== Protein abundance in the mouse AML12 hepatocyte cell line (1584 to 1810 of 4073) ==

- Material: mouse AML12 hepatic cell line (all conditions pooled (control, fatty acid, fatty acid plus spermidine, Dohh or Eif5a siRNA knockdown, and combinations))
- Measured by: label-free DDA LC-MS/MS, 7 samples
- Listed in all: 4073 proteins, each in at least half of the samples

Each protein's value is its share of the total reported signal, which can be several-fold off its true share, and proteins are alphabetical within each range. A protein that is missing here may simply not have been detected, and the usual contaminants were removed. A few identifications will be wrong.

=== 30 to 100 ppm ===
Abhd12; Abracl; Acbd3; Acp6; Actn1; Acy3; Add1; Adprh; Afg3l2; Agk; Agps; Akr7a2; Aldh16a1; Aldh4a1; Aldh6a1; Ank3; Apool; Arhgef2; Arih1; Arl8b; Arpc5l; Atad3a.
Atp13a1; Bag3; Bckdha; Bles03; Blvrb; Bud31; Camk2d; Carm1; Cbr4; Ccdc25; Ccs; Cdc23; Cdh1; Cep170; Cers2; Cisd1; Clasp1; Clpx; Cnot9; Col18a1; Commd3; Cops3.
Cops8; Cox7c; Cpox; Cpt2; Creb1; Crip1; Cstf3; Ctnnbl1; Cul5; Cwf19l1; Cyp20a1; Ddx41; Diaph1; Dnajc10; Dnajc2; Dnmt1; Dock7; Dusp3; Eci2; Edf1; Eef1e1; Eif1ax.
Eif2b4; Eny2; Eps15l1; Erlin2; Erp29; Esyt1; Fam50a; Fermt1; Fmr1; Fn1; Fnbp1l; Fxr2; Gbf1; Gemin5; Gfpt1; Gla; Glb1; Gorasp2; Gtpbp4; Hagh; Hdac1; Hexb.
Hip1r; Hmox1; Hp1bp3; Htra2; Ints3; Irf2bp2; Isoc2a; Ist1; Itga1; Itgav; Lama5; Lamp1; Lamtor1; Lig1; Limd1; Lipa; Lrrc47; Lsm6; Luc7l; Lyplal1; Magt1; Manba.
Maob; Mcmbp; Mgst1; Mgst3; Mindy1; Mki67; Mmut; Mrpl11; Mrps27; Myadm; Mydgf; Naa25; Naa50; Nagk; Naxd; Nbeal2; Ncln; Ndufa12; Ndufa2; Ndufa5; Ndufa6; Nipsnap2.
Nop2; Nploc4; Nrd1; Nt5c3a; Nucb2; Nup107; Nup214; Nup37; Oga; Osbpl3; Oxr1; Papss1; Pck2; Pdxdc1; Pef1; Poldip2; Ppih; Ppme1; Ppp2r1b; Ppp2r5d; Ppp6c; Prkar2a.
Prpf4; Prpf4b; Psmd10; Ptcd3; Ptges2; Ptgr1; Ptrh2; Pttg1ip; DCN1-like protein (Q3TMV8); Rala; Rap1a; Rpp30; Rraga; Rras; Rras2; Scarb2; Scrib; Scrn2; Scyl1; Sec23a; Sec24a; Sec24b.
Sec62; Serpinb9; Sh3bgrl3; Sh3glb1; Shoc2; Slc25a12; Slc4a4; Slc9a3r2; Smap1; Snap23; Snrpb2; Src; Srsf6; Srsf9; Stoml2; Stt3b; Tax1bp3; Tbcb; Tbrg4; Tfg; Thoc6; Thumpd3.
Tma7; Tmed2; Tmem176b; Tmx3; Tns1; Trmt112; Txn2; Txndc12; Ufm1; Uqcr10; Urod; Usp10; Usp39; Usp47; Vamp7; Vps29; Vps35l; Vsig1; Vwa8; Washc2; Wasl; Wbp11.
Wbp2; Wdr26; Wdr43; Wnk1; Zfp326; Zfpl1; Zfr.